## Arih1 (RBR-type E3 ubiquitin transferase) in Rattus norvegicus

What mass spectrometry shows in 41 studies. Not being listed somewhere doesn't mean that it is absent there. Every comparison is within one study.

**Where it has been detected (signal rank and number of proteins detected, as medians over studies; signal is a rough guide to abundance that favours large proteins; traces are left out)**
spermatids — rank 800 of 4200 (1 study)
NR8383 cells — rank 1200 of 6000 (1 study)
spermatocytes — rank 1100 of 4300 (1 study)
primitive heart tube — rank 1900 of 7100 (1 study)
cortical neurons — rank 1900 of 4700 (1 study)
cardiomyocytes — rank 2100 of 5500 (1 study)
heart primordium — rank 2400 of 7200 (1 study)
right ventricle — rank 2100 of 5300 (1 study)
thymus — rank 1900 of 3800 (1 study)
testis — rank 2300 of 5600 (1 study)
heart left ventricle — rank 1800 of 3300 (2 studies, 1700 to 1900)
neurointermediate lobe of pituitary — rank 2700 of 7400 (2 studies, 2600 to 2800)
left ventricle — rank 2300 of 5400 (1 study)
kidney tubules — rank 2400 of 5900 (1 study)
right atrium — rank 2400 of 5700 (1 study)
left atrium — rank 2400 of 5600 (1 study)
Sertoli cells — rank 2200 of 4400 (1 study)
liver — rank 2200 of 4300 (2 studies, 1700 to 2800)
cultured neuronal cells — rank 2800 of 6300 (1 study)
PC12 cells — rank 2200 of 3700 (2 studies, 2000 to 2400)
frontal cortex — rank 2800 of 5800 (2 studies, 2500 to 3000)
heart — rank 2800 of 5500 (4 studies, 2500 to 3800)
kidney — rank 3300 of 7300 (3 studies, 2700 to 3300)
lung — rank 3400 of 7600 (2 studies, 3100 to 3800)
R28 cells — rank 2600 of 4200 (1 study)
hippocampus — rank 3300 of 6800 (4 studies, 2300 to 3900)
astrocytes — rank 2600 of 3700 (1 study)
INS-1 cells — rank 3000 of 5000 (1 study)
INS-1E cells — rank 4300 of 10000 (1 study)
nucleus accumbens — rank 3400 of 5900 (2 studies, 2500 to 4400)
trigeminal ganglion — rank 3100 of 4800 (1 study)
cerebellar white matter — rank 3300 of 4900 (1 study)
bone marrow mesenchymal stromal cells — rank 4400 of 7300 (1 study)
glomerulus — rank 4200 of 6200 (1 study)
spinal cord — rank 4400 of 6700 (2 studies, 4300 to 4600)

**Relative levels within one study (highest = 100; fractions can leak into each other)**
fractions of INS-1E cells: cytoplasm 100, whole 43, membranes 8, nucleus 6

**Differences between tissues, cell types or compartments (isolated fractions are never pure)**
cytoplasm vs total lysate — Rattus norvegicus INS-1E cells — 1.8-fold higher (n=3)
membrane fraction vs total lysate — Rattus norvegicus INS-1E cells — 5.8-fold lower (n=3)
nucleus vs total lysate — Rattus norvegicus INS-1E cells — 7.7-fold lower (n=3)
testis vs kidney — Rattus norvegicus — 2-fold higher (n=4)